Title: argininosuccinate lyase (LOC100780483), Glycine max

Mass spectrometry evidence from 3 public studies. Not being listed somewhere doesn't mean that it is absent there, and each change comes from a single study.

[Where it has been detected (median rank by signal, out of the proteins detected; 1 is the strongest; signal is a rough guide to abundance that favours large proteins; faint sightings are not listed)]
* root	no. 510 of 5500 (1 study)
* radicle	no. 1100 of 3100 (1 study)
* tofu	no. 740 of 1300 (1 study)